**Drosophila melanogaster PAN3 PAN2-PAN3 deadenylation complex subunit PAN3 [Q95RR8]**

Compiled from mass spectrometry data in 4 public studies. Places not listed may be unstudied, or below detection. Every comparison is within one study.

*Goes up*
- Drosophila S2R+ cells; Fl(2)d knockdown vs lacZ control knockdown: quantified only in Fl(2)d knockdown (n=4)

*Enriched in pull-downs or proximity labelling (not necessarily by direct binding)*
- anti-GFP pull-downs from ovaries of transgenic Drosophila melanogaster flies; Hrp48-GFP pull-down vs GFP alone: quantified only in Hrp48 (n=3)
- oligo-dT polyA+ RNA pull-downs from Drosophila S2 cells; UV crosslinked vs non-crosslinked: 18× (n=3)
- anti-GFP pull-downs from salivary glands of third instar Drosophila melanogaster larvae; MIM-Emerald pull-down vs yw control pull-down: 8.9× (n=4)